## 65E11.030 Imidazoleglycerol-phosphate dehydratase in Neurospora crassa [Q9HEG3]

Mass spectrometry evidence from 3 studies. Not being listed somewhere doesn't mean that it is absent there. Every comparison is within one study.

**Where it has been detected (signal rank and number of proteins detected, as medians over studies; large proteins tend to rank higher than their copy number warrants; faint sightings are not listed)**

* mycelium	#760 of 3600 (1 study)
* conidia	#1000 of 3600 (1 study)
* cultured cells	#1200 of 3200 (2 studies, 660 to 1700)